Title: gtf2h1.L (general transcription factor IIH subunit 1 L homeolog isoform X1), Xenopus laevis

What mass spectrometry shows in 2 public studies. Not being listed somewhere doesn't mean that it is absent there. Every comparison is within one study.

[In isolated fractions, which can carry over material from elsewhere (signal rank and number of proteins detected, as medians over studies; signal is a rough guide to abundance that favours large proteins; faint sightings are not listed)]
  egg extract, chromatin	rank 200 of 1200 (1 study)

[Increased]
  UV-C (2000 J/m2) treated vs untreated sperm chromatin, both in mock-depleted extract, in chromatin-bound proteins from sperm chromatin incubated in Xenopus laevis egg extract: 2.5x (n=4)

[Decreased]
  dexamethasone (72 h) vs not induced, in Xenopus laevis A6-MCI kidney epithelial cells (inducible Multicilin): 2.3x (n=3)